== Calcium-independent phospholipase A2-gamma (Pnpla8), Rattus norvegicus ==

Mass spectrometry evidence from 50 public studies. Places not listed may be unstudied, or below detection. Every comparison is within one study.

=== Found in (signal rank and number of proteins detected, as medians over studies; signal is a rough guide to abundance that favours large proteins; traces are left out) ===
  cultured neuronal cells | #960 of 6300 (1 study)
  spinal cord | #1500 of 6200 (3 studies, 1400 to 2000)
  lateral septum | #1300 of 3800 (1 study)
  frontal cortex | #1600 of 5800 (2 studies, 1100 to 2100)
  kidney tubules | #1900 of 5900 (1 study)
  prostate | #1500 of 3900 (1 study)
  medial amygdala | #1800 of 4500 (1 study)
  nucleus accumbens | #2000 of 5900 (2 studies, 1600 to 2400)
  Sertoli cells | #1800 of 4400 (1 study)
  glomerulus | #2200 of 6200 (1 study)
  R28 cells | #1800 of 4200 (1 study)
  neurointermediate lobe of pituitary | #2400 of 7400 (2 studies, 1900 to 3000)
  left ventricle | #2100 of 5400 (1 study)
  right atrium | #2200 of 5700 (1 study)
  medial prefrontal cortex | #2000 of 4500 (1 study)
  right ventricle | #2100 of 5300 (1 study)
  left atrium | #2200 of 5600 (1 study)
  heart left ventricle | #1800 of 3600 (2 studies, 1600 to 2000)
  primary hepatocytes | #1400 of 2200 (1 study)
  hippocampus | #2200 of 5200 (6 studies, 1900 to 2700)
  liver | #1900 of 3600 (6 studies, 1600 to 2300)
  heart | #2100 of 4500 (6 studies, 1500 to 2900)
  cortical neurons | #2200 of 4700 (1 study)
  kidney | #2800 of 7600 (2 studies, 2500 to 3200)
  bone marrow mesenchymal stromal cells | #3000 of 7300 (1 study)
  spermatids | #2300 of 4200 (1 study)
  cerebellar white matter | #2500 of 4900 (1 study)
  neocortex | #2100 of 3300 (1 study)
  cerebellum molecular layer | #2800 of 5100 (1 study)
  cardiomyocytes | #2900 of 5500 (1 study)
  spermatocytes | #2700 of 4300 (1 study)
  brain | #2500 of 3600 (4 studies, 860 to 3500)
  NR8383 cells | #3200 of 6000 (1 study)
  trigeminal ganglion | #3000 of 4800 (1 study)
  submandibular gland | #3200 of 4700 (1 study)
  INS-1E cells | #5400 of 10000 (1 study)

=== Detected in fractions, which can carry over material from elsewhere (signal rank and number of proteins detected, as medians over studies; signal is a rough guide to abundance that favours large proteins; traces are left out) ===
  frontal cortex, synaptosomes | #690 of 6700 (1 study)
  L6 myoblasts, membranes | #1600 of 6200 (1 study)

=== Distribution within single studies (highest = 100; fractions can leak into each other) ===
  fractions of INS-1E cells: membranes 100, nucleus 53, whole 45, cytoplasm 10

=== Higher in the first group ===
  angiotumoroid (tumor cells plus microvascular fragments) vs tumor cell spheroid — angiotumoroids of primary rat breast tumor cells co-cultured with adipose-derived microvascular fragments in low-attachment culture vs spheroids of primary rat breast tumor cells grown in low-attachment culture — 1.9-fold (n=4)

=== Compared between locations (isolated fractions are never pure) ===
  cytoplasm vs total lysate — Rattus norvegicus INS-1E cells — 7.6-fold lower (n=3)
  membrane fraction vs total lysate — Rattus norvegicus INS-1E cells — 1.9-fold higher (n=3)